Title: proY, Amino acid permease, Acinetobacter baumannii [V5VA78]

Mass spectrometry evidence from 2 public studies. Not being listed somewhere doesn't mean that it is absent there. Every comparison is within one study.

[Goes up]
* xanthocillin X vs DMSO [Acinetobacter baumannii ATCC 19606 cells]: 1.7-fold (n=4)

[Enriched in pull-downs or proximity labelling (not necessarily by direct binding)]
* 1x MIC photoaffinity probe with UV vs DMSO control without probe [Acinetobacter baumannii ATCC 17978 cultures, streptavidin pull-downs after photoaffinity labelling]: 31-fold (n=4)
* 1x MIC photoaffinity probe with UV vs the same probe without UV [Acinetobacter baumannii ATCC 17978 cultures, streptavidin pull-downs after photoaffinity labelling]: 31-fold (n=4)